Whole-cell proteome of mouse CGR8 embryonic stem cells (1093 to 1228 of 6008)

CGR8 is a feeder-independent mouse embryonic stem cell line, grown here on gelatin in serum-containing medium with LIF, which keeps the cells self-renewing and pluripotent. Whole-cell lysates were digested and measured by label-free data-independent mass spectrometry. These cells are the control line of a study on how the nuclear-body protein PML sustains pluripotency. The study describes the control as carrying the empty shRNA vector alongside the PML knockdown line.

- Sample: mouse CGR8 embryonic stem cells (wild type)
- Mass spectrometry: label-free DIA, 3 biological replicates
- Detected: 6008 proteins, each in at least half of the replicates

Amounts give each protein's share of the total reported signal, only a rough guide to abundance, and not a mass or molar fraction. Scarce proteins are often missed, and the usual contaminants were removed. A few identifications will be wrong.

{"rank": 1093, "gene": "Ehd1", "name": "EH domain-containing protein 1", "abundance (ppm)": 140}
{"rank": 1094, "gene": "Dld", "name": "Dihydrolipoyl dehydrogenase, mitochondrial", "abundance (ppm)": 140}
{"rank": 1095, "gene": "Cd81", "name": "CD81 antigen", "abundance (ppm)": 140}
{"rank": 1096, "gene": "Fam114a2", "name": "Protein FAM114A2", "abundance (ppm)": 140}
{"rank": 1097, "gene": "Stoml2", "name": "Stomatin-like protein 2, mitochondrial", "abundance (ppm)": 140}
{"rank": 1098, "gene": "Ogdhl", "name": "oxoglutarate dehydrogenase (succinyl-transferring)", "abundance (ppm)": 140}
{"rank": 1099, "gene": "Mphosph10", "name": "U3 small nucleolar ribonucleoprotein protein MPP10", "abundance (ppm)": 140}
{"rank": 1100, "gene": "Acat1", "name": "Acetyl-CoA acetyltransferase, mitochondrial", "abundance (ppm)": 140}
{"rank": 1101, "gene": "Grpel1", "name": "GrpE protein homolog 1, mitochondrial", "abundance (ppm)": 140}
{"rank": 1102, "gene": "Ube4b", "name": "Ubiquitin conjugation factor E4 B", "abundance (ppm)": 140}
{"rank": 1103, "gene": "Pak1ip1", "name": "p21-activated protein kinase-interacting protein 1", "abundance (ppm)": 140}
{"rank": 1104, "gene": "Ppat", "name": "Amidophosphoribosyltransferase", "abundance (ppm)": 140}
{"rank": 1105, "gene": "Snrpb2", "name": "U2 small nuclear ribonucleoprotein B''", "abundance (ppm)": 140}
{"rank": 1106, "gene": "Dcps", "name": "m7GpppX diphosphatase", "abundance (ppm)": 140}
{"rank": 1107, "gene": "Rangap1", "name": "Ran GTPase-activating protein 1", "abundance (ppm)": 140}
{"rank": 1108, "gene": "Rbm28", "name": "RNA-binding protein 28", "abundance (ppm)": 140}
{"rank": 1109, "gene": "Itga6", "name": "Integrin alpha-6", "abundance (ppm)": 140}
{"rank": 1110, "gene": "Mcmbp", "name": "Mini-chromosome maintenance complex-binding protein", "abundance (ppm)": 140}
{"rank": 1111, "gene": "Ostf1", "name": "Osteoclast-stimulating factor 1", "abundance (ppm)": 140}
{"rank": 1112, "gene": "Cdh1", "name": "Cadherin-1", "abundance (ppm)": 140}
{"rank": 1113, "gene": "Stt3b", "name": "Dolichyl-diphosphooligosaccharide--protein glycosyltransferase subunit STT3B", "abundance (ppm)": 140}
{"rank": 1114, "gene": "Nae1", "name": "NEDD8-activating enzyme E1 regulatory subunit", "abundance (ppm)": 140}
{"rank": 1115, "gene": "Ube2k", "name": "Ubiquitin-conjugating enzyme E2 K", "abundance (ppm)": 140}
{"rank": 1116, "gene": "Spag7", "name": "Sperm-associated antigen 7", "abundance (ppm)": 140}
{"rank": 1117, "gene": "Psmd5", "name": "26S proteasome non-ATPase regulatory subunit 5", "abundance (ppm)": 140}
{"rank": 1118, "gene": "Rps6ka1", "name": "Ribosomal protein S6 kinase alpha-1", "abundance (ppm)": 140}
{"rank": 1119, "gene": "Gga2", "name": "ADP-ribosylation factor-binding protein GGA2", "abundance (ppm)": 140}
{"rank": 1120, "gene": "Nudcd3", "name": "NudC domain-containing protein 3", "abundance (ppm)": 140}
{"rank": 1121, "gene": "Fah", "name": "Fumarylacetoacetase", "abundance (ppm)": 140}
{"rank": 1122, "gene": "Dnajc2", "name": "DnaJ homolog subfamily C member 2", "abundance (ppm)": 140}
{"rank": 1123, "gene": "Bzw1", "name": "eIF5-mimic protein 2", "abundance (ppm)": 140}
{"rank": 1124, "gene": "Dhfr", "name": "Dihydrofolate reductase", "abundance (ppm)": 140}
{"rank": 1125, "gene": "Dnaja3", "name": "DnaJ homolog subfamily A member 3, mitochondrial", "abundance (ppm)": 140}
{"rank": 1126, "gene": "Adnp", "name": "Activity-dependent neuroprotector homeobox protein", "abundance (ppm)": 140}
{"rank": 1127, "gene": "Cebpz", "name": "CCAAT/enhancer-binding protein zeta", "abundance (ppm)": 140}
{"rank": 1128, "gene": "Tjp1", "name": "Tight junction protein 1", "abundance (ppm)": 140}
{"rank": 1129, "gene": "Tomm20", "name": "Mitochondrial import receptor subunit TOM20 homolog", "abundance (ppm)": 140}
{"rank": 1130, "gene": "Wdr43", "name": "WD repeat-containing protein 43", "abundance (ppm)": 140}
{"rank": 1131, "gene": "Gatad2b", "name": "Transcriptional repressor p66-beta", "abundance (ppm)": 140}
{"rank": 1132, "gene": "Mrps10", "name": "Small ribosomal subunit protein uS10m", "abundance (ppm)": 140}
{"rank": 1133, "gene": "Noc3l", "name": "Nucleolar complex protein 3 homolog", "abundance (ppm)": 140}
{"rank": 1134, "gene": "Kmt2b", "name": "Histone-lysine N-methyltransferase 2B", "abundance (ppm)": 130}
{"rank": 1135, "gene": "Zfp217", "name": "Zinc finger protein 217", "abundance (ppm)": 130}
{"rank": 1136, "gene": "P4ha2", "name": "Prolyl 4-hydroxylase subunit alpha-2", "abundance (ppm)": 130}
{"rank": 1137, "gene": "H1-0", "name": "Histone H1.0", "abundance (ppm)": 130}
{"rank": 1138, "gene": "Slx9", "name": "Ribosome biogenesis protein SLX9 homolog", "abundance (ppm)": 130}
{"rank": 1139, "gene": "Mta2", "name": "Metastasis-associated protein MTA2", "abundance (ppm)": 130}
{"rank": 1140, "gene": "Cyb5a", "name": "Cytochrome b5", "abundance (ppm)": 130}
{"rank": 1141, "gene": "Ccdc117", "name": "Coiled-coil domain-containing protein 117", "abundance (ppm)": 130}
{"rank": 1142, "gene": "Upf1", "name": "Regulator of nonsense transcripts 1", "abundance (ppm)": 130}
{"rank": 1143, "gene": "Scp2", "name": "Sterol carrier protein 2", "abundance (ppm)": 130}
{"rank": 1144, "gene": "U2surp", "name": "U2 snRNP-associated SURP motif-containing protein", "abundance (ppm)": 130}
{"rank": 1145, "gene": "Nup107", "name": "Nuclear pore complex protein Nup107", "abundance (ppm)": 130}
{"rank": 1146, "gene": "Anxa5", "name": "Annexin A5", "abundance (ppm)": 130}
{"rank": 1147, "gene": "Pfkl", "name": "ATP-dependent 6-phosphofructokinase, liver type", "abundance (ppm)": 130}
{"rank": 1148, "gene": "Zc3h11a", "name": "Zinc finger CCCH domain-containing protein 11A", "abundance (ppm)": 130}
{"rank": 1149, "gene": "Ppp1r2", "name": "Protein phosphatase inhibitor 2", "abundance (ppm)": 130}
{"rank": 1150, "gene": "Kdm5b", "name": "Lysine-specific demethylase 5B", "abundance (ppm)": 130}
{"rank": 1151, "gene": "Nup133", "name": "Nuclear pore complex protein Nup133", "abundance (ppm)": 130}
{"rank": 1152, "gene": "Ccar1", "name": "Cell division cycle and apoptosis regulator protein 1", "abundance (ppm)": 130}
{"rank": 1153, "gene": "Prpf6", "name": "Pre-mRNA-processing factor 6", "abundance (ppm)": 130}
{"rank": 1154, "gene": "Csrp2", "name": "Cysteine and glycine-rich protein 2", "abundance (ppm)": 130}
{"rank": 1155, "gene": "Get3", "name": "ATPase GET3", "abundance (ppm)": 130}
{"rank": 1156, "gene": "Btaf1", "name": "B-TFIID TATA-box-binding protein-associated factor 1", "abundance (ppm)": 130}
{"rank": 1157, "gene": "Gspt1", "name": "Eukaryotic peptide chain release factor GTP-binding subunit ERF3A", "abundance (ppm)": 130}
{"rank": 1158, "gene": "Rpl37", "name": "Large ribosomal subunit protein eL37", "abundance (ppm)": 130}
{"rank": 1159, "gene": "Usp10", "name": "Ubiquitin carboxyl-terminal hydrolase 10", "abundance (ppm)": 130}
{"rank": 1160, "gene": "Hmbs", "name": "Porphobilinogen deaminase", "abundance (ppm)": 130}
{"rank": 1161, "gene": "Smarcal1", "name": "SWI/SNF-related matrix-associated actin-dependent regulator of chromatin subfamily A-like protein 1", "abundance (ppm)": 130}
{"rank": 1162, "gene": "Kdm1a", "name": "Lysine-specific histone demethylase 1A", "abundance (ppm)": 130}
{"rank": 1163, "gene": "Metap2", "name": "Methionine aminopeptidase 2", "abundance (ppm)": 130}
{"rank": 1164, "gene": "Gar1", "name": "H/ACA ribonucleoprotein complex subunit 1", "abundance (ppm)": 130}
{"rank": 1165, "gene": "Sec24c", "name": "Sec24-related gene family, member C (S. cerevisiae)", "abundance (ppm)": 130}
{"rank": 1166, "gene": "Pus7", "name": "Pseudouridylate synthase 7 homolog", "abundance (ppm)": 130}
{"rank": 1167, "gene": "Huwe1", "name": "E3 ubiquitin-protein ligase HUWE1", "abundance (ppm)": 130}
{"rank": 1168, "gene": "Pum1", "name": "Pumilio homolog 1", "abundance (ppm)": 130}
{"rank": 1169, "gene": "Pacsin2", "name": "Protein kinase C and casein kinase substrate in neurons protein 2", "abundance (ppm)": 130}
{"rank": 1170, "gene": "Cep250", "name": "Centrosome-associated protein CEP250", "abundance (ppm)": 130}
{"rank": 1171, "gene": "Mtch2", "name": "Mitochondrial carrier homolog 2", "abundance (ppm)": 130}
{"rank": 1172, "gene": "Snrpe", "name": "Small nuclear ribonucleoprotein E", "abundance (ppm)": 130}
{"rank": 1173, "gene": "Cops2", "name": "COP9 signalosome complex subunit 2", "abundance (ppm)": 130}
{"rank": 1174, "gene": "Sec23a", "name": "Protein transport protein Sec23A", "abundance (ppm)": 130}
{"rank": 1175, "gene": "Naxe", "name": "NAD(P)H-hydrate epimerase", "abundance (ppm)": 130}
{"rank": 1176, "gene": "Tomm40", "name": "Mitochondrial import receptor subunit TOM40 homolog", "abundance (ppm)": 130}
{"rank": 1177, "gene": "Zranb2", "name": "Zinc finger Ran-binding domain-containing protein 2", "abundance (ppm)": 130}
{"rank": 1178, "gene": "Dctn1", "name": "Dynactin subunit 1", "abundance (ppm)": 130}
{"rank": 1179, "gene": "Cd9", "name": "CD9 antigen", "abundance (ppm)": 130}
{"rank": 1180, "gene": "Lrr1", "name": "Leucine-rich repeat protein 1", "abundance (ppm)": 130}
{"rank": 1181, "gene": "Xpo7", "name": "Exportin-7", "abundance (ppm)": 130}
{"rank": 1182, "gene": "Rbpms2", "name": "RNA-binding protein with multiple splicing 2", "abundance (ppm)": 130}
{"rank": 1183, "gene": "Krr1", "name": "KRR1 small subunit processome component homolog", "abundance (ppm)": 130}
{"rank": 1184, "gene": "Cbr1", "name": "Carbonyl reductase [NADPH] 1", "abundance (ppm)": 130}
{"rank": 1185, "gene": "Slc25a11", "name": "Mitochondrial 2-oxoglutarate/malate carrier protein", "abundance (ppm)": 130}
{"rank": 1186, "gene": "Otub1", "name": "Ubiquitin thioesterase OTUB1", "abundance (ppm)": 130}
{"rank": 1187, "gene": "Plaa", "name": "Phospholipase A-2-activating protein", "abundance (ppm)": 130}
{"rank": 1188, "gene": "Gtse1", "name": "G2 and S phase-expressed protein 1", "abundance (ppm)": 130}
{"rank": 1189, "gene": "Pop1", "name": "Processing of 1, ribonuclease P/MRP family, (S. cerevisiae)", "abundance (ppm)": 130}
{"rank": 1190, "gene": "Hadha", "name": "Trifunctional enzyme subunit alpha, mitochondrial", "abundance (ppm)": 130}
{"rank": 1191, "gene": "Oat", "name": "Ornithine aminotransferase, mitochondrial", "abundance (ppm)": 130}
{"rank": 1192, "gene": "Npc2", "name": "NPC intracellular cholesterol transporter 2", "abundance (ppm)": 130}
{"rank": 1193, "gene": "Septin9", "name": "Septin-9", "abundance (ppm)": 130}
{"rank": 1194, "gene": "Mak16", "name": "Protein MAK16 homolog", "abundance (ppm)": 130}
{"rank": 1195, "gene": "Mov10", "name": "Putative helicase MOV-10", "abundance (ppm)": 130}
{"rank": 1196, "gene": "Akr7a2", "name": "Aflatoxin B1 aldehyde reductase member 2", "abundance (ppm)": 130}
{"rank": 1197, "gene": "Ube2z", "name": "Ubiquitin-conjugating enzyme E2 Z", "abundance (ppm)": 130}
{"rank": 1198, "gene": "Gtf2e1", "name": "General transcription factor IIE subunit 1", "abundance (ppm)": 130}
{"rank": 1199, "gene": "Ubxn1", "name": "UBX domain-containing protein 1", "abundance (ppm)": 130}
{"rank": 1200, "gene": "Lias", "name": "Lipoyl synthase, mitochondrial", "abundance (ppm)": 130}
{"rank": 1201, "gene": "Akap1", "name": "A-kinase anchor protein 1, mitochondrial", "abundance (ppm)": 130}
{"rank": 1202, "gene": "Nqo1", "name": "NAD(P)H dehydrogenase [quinone] 1", "abundance (ppm)": 130}
{"rank": 1203, "gene": "Apeh", "name": "Acylamino-acid-releasing enzyme", "abundance (ppm)": 130}
{"rank": 1204, "gene": "Clasp2", "name": "CLIP-associating protein 2", "abundance (ppm)": 130}
{"rank": 1205, "gene": "Gspt2/Gspt1", "name": "Eukaryotic peptide chain release factor GTP-binding subunit ERF3B", "abundance (ppm)": 130}
{"rank": 1206, "gene": "Copa", "name": "Coatomer subunit alpha", "abundance (ppm)": 130}
{"rank": 1207, "gene": "Tut1", "name": "Speckle targeted PIP5K1A-regulated poly(A) polymerase", "abundance (ppm)": 130}
{"rank": 1208, "gene": "Acp6", "name": "Lysophosphatidic acid phosphatase type 6", "abundance (ppm)": 130}
{"rank": 1209, "gene": "Pdcd2", "name": "Programmed cell death protein 2", "abundance (ppm)": 120}
{"rank": 1210, "gene": "Ddx47", "name": "Probable ATP-dependent RNA helicase DDX47", "abundance (ppm)": 120}
{"rank": 1211, "gene": "Nop14", "name": "Nucleolar protein 14", "abundance (ppm)": 120}
{"rank": 1212, "gene": "Nop10", "name": "H/ACA ribonucleoprotein complex subunit 3", "abundance (ppm)": 120}
{"rank": 1213, "gene": "Uqcrfs1", "name": "Cytochrome b-c1 complex subunit Rieske, mitochondrial", "abundance (ppm)": 120}
{"rank": 1214, "gene": "Eci1", "name": "Enoyl-CoA delta isomerase 1, mitochondrial", "abundance (ppm)": 120}
{"rank": 1215, "gene": "Psme3", "name": "Proteasome activator complex subunit 3", "abundance (ppm)": 120}
{"rank": 1216, "gene": "Ctnnd1", "name": "Catenin delta-1", "abundance (ppm)": 120}
{"rank": 1217, "gene": "Smndc1", "name": "Survival of motor neuron-related-splicing factor 30", "abundance (ppm)": 120}
{"rank": 1218, "gene": "Lmna", "name": "Prelamin-A/C", "abundance (ppm)": 120}
{"rank": 1219, "gene": "Urb2", "name": "URB2 ribosome biogenesis 2 homolog (S. cerevisiae)", "abundance (ppm)": 120}
{"rank": 1220, "gene": "Msmo1", "name": "Methylsterol monooxygenase 1", "abundance (ppm)": 120}
{"rank": 1221, "gene": "Ubxn7", "name": "UBX domain-containing protein 7", "abundance (ppm)": 120}
{"rank": 1222, "gene": "Rtf1", "name": "RNA polymerase-associated protein RTF1 homolog", "abundance (ppm)": 120}
{"rank": 1223, "gene": "Prpsap2", "name": "Phosphoribosyl pyrophosphate synthase-associated protein 2", "abundance (ppm)": 120}
{"rank": 1224, "gene": "Rab5c", "name": "Ras-related protein Rab-5C", "abundance (ppm)": 120}
{"rank": 1225, "gene": "Farsa", "name": "Phenylalanine--tRNA ligase alpha subunit", "abundance (ppm)": 120}
{"rank": 1226, "gene": "Ppp1r12a", "name": "Protein phosphatase 1 regulatory subunit 12A", "abundance (ppm)": 120}
{"rank": 1227, "gene": "Nt5c", "name": "5'(3')-deoxyribonucleotidase, cytosolic type", "abundance (ppm)": 120}
{"rank": 1228, "gene": "Sec22b", "name": "Vesicle-trafficking protein SEC22b", "abundance (ppm)": 120}